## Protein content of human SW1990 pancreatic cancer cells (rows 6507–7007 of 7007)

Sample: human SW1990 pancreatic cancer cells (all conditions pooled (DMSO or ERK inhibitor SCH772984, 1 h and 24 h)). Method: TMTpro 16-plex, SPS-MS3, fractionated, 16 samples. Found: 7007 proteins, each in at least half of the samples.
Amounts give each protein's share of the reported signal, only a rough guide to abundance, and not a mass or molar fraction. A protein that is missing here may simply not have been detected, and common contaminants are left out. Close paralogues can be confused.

symbol	amount (ppm)	seen in
ENTPD4	1.4	16/16
PCYOX1L	1.4	16/16
PHC1	1.4	16/16
PDSS1	1.4	16/16
MT-CO1	1.4	16/16
CDAN1	1.4	16/16
COPZ2	1.4	16/16
AP4M1	1.4	16/16
LIN52	1.4	16/16
USP35	1.4	16/16
SCAI	1.4	16/16
SLC6A14	1.4	16/16
ENGASE	1.4	16/16
KLHDC3	1.4	16/16
CHD9	1.4	16/16
RUNX2	1.4	16/16
APOL6	1.4	16/16
DVL3	1.4	16/16
ERN1	1.4	16/16
MMS22L	1.4	16/16
GZF1	1.4	16/16
METTL9	1.4	16/16
CGRRF1	1.4	16/16
SCNM1	1.4	16/16
CDK2AP1/CDK2AP2	1.4	16/16
WWP1	1.4	16/16
RASSF1	1.4	16/16
ITGA1	1.4	16/16
MATN2	1.4	16/16
KIFC3	1.4	16/16
MAP3K2	1.4	16/16
ZNHIT1	1.4	16/16
ZNF417	1.4	16/16
ALKBH6	1.3	16/16
CEP78	1.3	16/16
SDCBP2	1.3	16/16
CNOT6	1.3	16/16
YY1AP1	1.3	16/16
PLXNA2/PLXNA4	1.3	16/16
SLIT3	1.3	16/16
ANKRD49	1.3	16/16
ATPSCKMT	1.3	16/16
SHROOM1	1.3	16/16
ETV3	1.3	16/16
NEO1	1.3	16/16
RPP14	1.3	16/16
ZC3H12C	1.3	16/16
PRMT7	1.3	16/16
RIC8B	1.3	16/16
SLC39A1	1.3	16/16
PIK3CA	1.3	16/16
MCL1	1.3	16/16
SASH1	1.3	16/16
C1orf226	1.3	16/16
FANCA	1.3	16/16
KLF10	1.3	16/16
DSE	1.3	16/16
ABCA3	1.3	16/16
MICA	1.3	16/16
ERICH1	1.3	16/16
PPTC7	1.3	16/16
MRPS21	1.3	16/16
PCGF5	1.3	16/16
ZNF84	1.3	16/16
MED9	1.3	16/16
FAAP100	1.3	16/16
PGAP4	1.3	16/16
ARRB2	1.3	16/16
RANGRF	1.3	16/16
TMEM186	1.3	16/16
TECPR2	1.3	16/16
ARL5B	1.3	16/16
ZCCHC3	1.3	16/16
ZNF511	1.2	16/16
WDCP	1.2	16/16
TMEM147	1.2	16/16
KANSL3	1.2	16/16
FBH1	1.2	16/16
IMPA2	1.2	16/16
DNAJC24	1.2	16/16
C2CD3	1.2	16/16
C6orf136	1.2	16/16
MFSD6	1.2	16/16
CPA4	1.2	16/16
VHL	1.2	16/16
FOXA2	1.2	16/16
ALG12	1.2	16/16
STN1	1.2	16/16
DNAJC25	1.2	16/16
SNX14	1.2	16/16
PKP4	1.2	16/16
SNAP47	1.2	16/16
C18orf21	1.2	16/16
PIMREG	1.2	16/16
CCRL2	1.2	16/16
EDEM1	1.2	16/16
TGDS	1.2	16/16
UMAD1	1.2	16/16
GGT5	1.2	16/16
PRR14L	1.2	16/16
RNPEPL1	1.2	16/16
BRCA2	1.2	16/16
JMJD4	1.2	16/16
SNX29	1.2	16/16
SPTLC3	1.2	16/16
HEMK2	1.2	16/16
TRAF5	1.2	16/16
TSPAN9	1.2	16/16
SLC16A5	1.2	16/16
STON2	1.2	16/16
SNX30	1.2	16/16
JUN	1.2	16/16
SREBF1	1.2	16/16
RNF135	1.2	16/16
CLUAP1	1.2	16/16
FBXO5	1.2	16/16
PXK	1.2	16/16
ALG14	1.2	16/16
SIAH1	1.1	16/16
ZNF618	1.1	16/16
SP4	1.1	16/16
VAMP2	1.1	16/16
ITPKB	1.1	16/16
RNF5	1.1	16/16
RAB28	1.1	16/16
TMEM41B	1.1	16/16
ITFG2	1.1	16/16
RFTN1	1.1	16/16
EXTL3	1.1	16/16
KATNBL1	1.1	16/16
TAB3	1.1	16/16
SPOP	1.1	16/16
CCDC174	1.1	16/16
PACSIN1	1.1	16/16
PDK1	1.1	16/16
SKA2	1.1	16/16
AMPD3	1.1	16/16
SNX21	1.1	16/16
ZNF189	1.1	16/16
PRKD1	1.1	16/16
GEMIN6	1.1	16/16
CDCA7	1.1	16/16
CCDC14	1.1	16/16
CDK14	1.1	16/16
ZNF143	1.1	16/16
FER	1.1	16/16
SFXN2	1.1	16/16
SSBP4	1.1	16/16
RAD54L2	1.1	16/16
GRAMD1A	1.1	16/16
UQCC3	1.1	16/16
BAZ2B	1.1	16/16
SPATA33	1.1	16/16
CEP20	1.1	16/16
ETNK2	1.1	16/16
FHIP1B	1	16/16
TMEM177	1	16/16
ABLIM3	1	16/16
CUL9	1	16/16
PEX26	1	16/16
WDR13	1	16/16
MAST2	1	16/16
NDFIP2	1	16/16
TMEM38B	1	16/16
RXRA	1	16/16
ATXN1	1	16/16
PKIG	1	16/16
TMEM40	1	16/16
TM7SF2	1	16/16
ULBP3	1	16/16
FAM83G	1	16/16
CUEDC1	1	16/16
MYC	1	16/16
TMPPE	1	16/16
ACOT4	1	16/16
FAM241A	1	16/16
S100A3	1	16/16
CABLES1	1	16/16
MED19	1	16/16
CLOCK	1	16/16
TMEM120B	0.99	16/16
ZNF444	0.99	16/16
PBLD	0.99	16/16
ASF1B	0.99	16/16
MFSD1	0.99	16/16
GPX7	0.99	16/16
RSPRY1	0.98	16/16
ABHD15	0.98	16/16
TTLL4	0.98	16/16
ZNF195	0.98	16/16
RCCD1	0.98	16/16
ITPRIPL2	0.97	16/16
RWDD4	0.97	16/16
NDEL1	0.97	16/16
ING2	0.97	16/16
IFT57	0.97	16/16
RRAD	0.97	16/16
CAMK2N1	0.96	16/16
PIGA	0.96	16/16
CTDSP1	0.96	16/16
PHF20L1	0.96	16/16
MDFIC	0.96	16/16
AIRIM	0.96	16/16
CREG1	0.96	16/16
PIAS4	0.96	16/16
PANK1	0.96	16/16
AP5M1	0.96	16/16
GPSM3	0.95	16/16
KLHDC7A	0.95	16/16
ZBTB38	0.95	16/16
CASZ1	0.95	16/16
ANKIB1	0.95	16/16
FBXL19	0.94	16/16
ASXL1	0.94	16/16
CDT1	0.94	16/16
MIB2	0.94	16/16
BORCS6	0.93	16/16
PRDM2	0.93	16/16
FAM168B	0.93	16/16
AFF1	0.93	16/16
PLA2G12A	0.92	16/16
CHTF8	0.91	16/16
THTPA	0.91	16/16
SLC11A2	0.9	16/16
MED13L	0.9	16/16
SCAPER	0.9	16/16
ZNF668	0.9	16/16
TGFBR3	0.9	16/16
NID2	0.9	16/16
PSMC3IP	0.9	16/16
RPUSD4	0.9	16/16
RWDD2B	0.89	16/16
RNF220	0.89	16/16
SLC41A3	0.89	16/16
GPRC5C	0.88	16/16
TROAP	0.88	16/16
DNAJC14	0.88	16/16
MCM10	0.88	16/16
TTC7A	0.88	16/16
CENPP	0.88	16/16
RNF145	0.88	16/16
PNPLA4	0.88	16/16
RNF8	0.88	16/16
EPC1	0.87	16/16
USP37	0.87	16/16
MTRF1L	0.86	16/16
POM121	0.86	16/16
DYM	0.86	16/16
SH3TC1	0.86	16/16
NEK4	0.86	16/16
AGA	0.85	16/16
JPH2	0.85	16/16
PPFIA3	0.84	16/16
SLC25A21	0.84	16/16
ABHD18	0.84	16/16
RFFL	0.84	16/16
RNF167	0.83	16/16
INO80C	0.83	16/16
SRF	0.82	16/16
ALKBH4	0.82	16/16
C1QTNF6	0.82	16/16
STARD3NL	0.82	16/16
ZNF410	0.82	16/16
RNF39	0.82	16/16
PGS1	0.82	16/16
TBC1D25	0.82	16/16
FGF2	0.82	16/16
SAP30L	0.81	16/16
ANTKMT	0.81	16/16
TOP3A	0.81	16/16
PRXL2C	0.8	16/16
GATA6	0.8	16/16
ARL13B	0.8	16/16
GNPTAB	0.8	16/16
TADA3	0.8	16/16
GRAMD2B	0.79	16/16
MMP28	0.78	16/16
PRDM11	0.78	16/16
BLTP1	0.78	16/16
TTC7B	0.77	16/16
FOXM1	0.77	16/16
AGPAT4	0.76	16/16
SSBP3	0.75	16/16
PHLDA3	0.75	16/16
PRMT6	0.75	16/16
SATB2	0.75	16/16
IFFO2	0.74	16/16
GDPGP1	0.74	16/16
PLEKHG1	0.74	16/16
C1RL	0.74	16/16
RIN3	0.74	16/16
FOXA1	0.74	16/16
GPAM	0.73	16/16
KCNK6	0.73	16/16
ADGRL2	0.73	16/16
FIG4	0.72	16/16
AMFR	0.72	16/16
SNX19	0.71	16/16
RLF	0.71	16/16
TICRR	0.71	16/16
CENATAC	0.71	16/16
MATN3	0.71	16/16
DENND4B	0.71	16/16
MLLT10	0.7	16/16
CNTNAP1	0.7	16/16
ITGA10	0.69	16/16
DPY30	0.69	16/16
NME6	0.69	16/16
MBTPS2	0.69	16/16
RAPGEF2	0.68	16/16
BCLAF3	0.68	16/16
LEPROT	0.68	16/16
RBM4B	0.68	16/16
PEAR1	0.66	16/16
RTEL1	0.66	16/16
LRP6	0.66	16/16
B4GALT7	0.66	16/16
UPRT	0.66	16/16
SCLT1	0.66	16/16
CDKN2AIPNL	0.66	16/16
ALKBH3	0.66	16/16
OXLD1	0.66	16/16
L3MBTL2	0.65	16/16
RBL2	0.65	16/16
CBX2	0.65	16/16
TEAD4	0.65	16/16
FAM185A	0.65	16/16
UCK1	0.65	16/16
BCL7A	0.65	16/16
CHN1	0.64	16/16
TMEM161A	0.64	16/16
ADAT2	0.64	16/16
TRAF1	0.64	16/16
C2CD2L	0.63	16/16
FIRRM	0.63	16/16
SHISA2	0.63	16/16
ZNF252P-AS1	0.63	16/16
SNAPC3	0.62	16/16
SYDE1	0.62	16/16
IFITM2	0.62	16/16
FNIP1	0.62	16/16
SECTM1	0.62	16/16
SELENOK	0.62	16/16
SCIN	0.62	16/16
PPP1R35	0.61	16/16
LTBP3	0.61	16/16
COA1	0.61	16/16
PHF12	0.61	16/16
STIL	0.61	16/16
CHCHD1	0.6	16/16
G6PC3	0.6	16/16
TMEM51	0.6	16/16
TTLL5	0.6	16/16
USP38	0.59	16/16
MCTS2	0.59	16/16
LIN37	0.59	16/16
ZNF837	0.59	16/16
MCRIP2	0.59	16/16
LARP6	0.59	16/16
SMUG1	0.59	16/16
N4BP2	0.59	16/16
KLHDC2	0.58	16/16
ARV1	0.58	16/16
IKBKE	0.58	16/16
IFT52	0.57	16/16
CDCA4	0.57	16/16
PERP	0.57	16/16
CDCA7L	0.57	16/16
OSBPL7	0.57	16/16
XYLT2	0.56	16/16
FRY	0.56	16/16
ZNF672	0.56	16/16
SMAD1	0.56	16/16
SENP6	0.56	16/16
PLSCR3	0.56	16/16
ASB6	0.55	16/16
GATAD1	0.55	16/16
NPHP4	0.55	16/16
DOT1L	0.55	16/16
MUS81	0.55	16/16
PIP5K1C/PIP5K1B	0.55	16/16
SCAP	0.55	16/16
TMCO4	0.54	16/16
ATG101	0.54	16/16
RIPOR3	0.54	16/16
PLSCR4	0.54	16/16
NEK3	0.53	16/16
BTN3A2	0.53	16/16
STARD5	0.52	16/16
PRODH	0.52	16/16
TTC14	0.51	16/16
SENP7	0.51	16/16
BTBD10	0.51	16/16
CHCHD7	0.5	16/16
ESRRA	0.5	16/16
ZNF467	0.5	16/16
PTPRE	0.48	16/16
STK16	0.48	16/16
SIGIRR	0.48	16/16
AREL1	0.48	16/16
IDUA	0.48	16/16
TCTN3	0.47	16/16
CHST11	0.47	16/16
ATAD2B	0.47	16/16
MRNIP	0.47	16/16
ASAP3	0.47	16/16
SLC7A11	0.47	16/16
CHST12	0.47	16/16
TMEM39A	0.47	16/16
PPP1R12B	0.46	16/16
CFAP410	0.46	16/16
ENO3	0.46	16/16
RMI2	0.46	16/16
CRCP	0.45	16/16
CPZ	0.45	16/16
BSCL2	0.45	16/16
FAM167A	0.44	16/16
SPPL2A	0.44	16/16
TMEM208	0.44	16/16
MARCHF7	0.43	16/16
QPCTL	0.43	16/16
TTC31	0.43	16/16
SEC22A	0.42	16/16
RUBCN	0.42	16/16
ZBTB43	0.41	16/16
MTFR2	0.4	16/16
TMEM168	0.4	16/16
CNTROB	0.38	16/16
UBE3D	0.38	16/16
KANK1	0.38	16/16
AKIRIN2/AKIRIN1	0.37	16/16
HRH1	0.37	16/16
TASP1	0.37	16/16
NKAPD1	0.36	16/16
CCNC	0.36	16/16
DFFB	0.35	16/16
ZSWIM8	0.35	16/16
DBNDD1	0.34	16/16
FAM118A	0.34	16/16
MFSD14B	0.34	16/16
RPS6KC1	0.34	16/16
CHSY1	0.34	16/16
MAGI3	0.33	16/16
ZBTB2	0.33	16/16
ATF6	0.33	16/16
PRDM10	0.32	16/16
ARHGEF26	0.31	16/16
GPBP1L1	0.31	16/16
CSNK1G1	0.31	16/16
CFAP418	0.3	16/16
NDST3/NDST4	0.3	16/16
TMEM50B	0.3	16/16
MTERF1	0.29	16/16
GAB2	0.28	16/16
CERS5	0.28	16/16
JMY	0.28	16/16
BLOC1S4	0.27	16/16
LSM11	0.27	16/16
NAA80	0.27	16/16
TNFSF9	0.26	16/16
MEX3C	0.26	16/16
AP5B1	0.25	16/16
SLC35G2	0.24	16/16
TRIM13	0.24	16/16
ZFP90	0.23	16/16
GPX2	0.22	16/16
PJA1	0.21	16/16
ZBTB40	0.21	16/16
TIAM1	0.21	16/16
MAZ	0.21	16/16
EXOG	0.21	16/16
ZNF420/ZNF404	0.2	16/16
BICDL2	0.19	16/16
LIMK1	0.19	16/16
BBLN	0.18	16/16
SSX2IP	0.17	16/16
TRIM37	0.17	16/16
ZBTB25	0.17	16/16
ADAT3	0.16	16/16
CAMKMT	0.15	16/16
CFAP97	0.14	16/16
MPLKIP	0.13	16/16
ZDHHC4	0.13	16/16
ADNP2	0.13	16/16
SSBP2	0.12	16/16
TEDC1	0.12	16/16
FXYD5	0.11	16/16
RNFT1	0.099	16/16
MVB12B	0.095	16/16
FBXO31	0.095	16/16
RNF115	0.091	16/16
RUSC2	0.089	16/16
ZKSCAN8	0.08	16/16
GFOD2	0.079	16/16
PEX7	0.065	16/16
MEGF6	0.062	16/16
ZNF3	0.06	16/16
CYGB	0.054	16/16
FAM193A	0.051	16/16
PCNX1	0.037	15/16
SLX4	0.034	15/16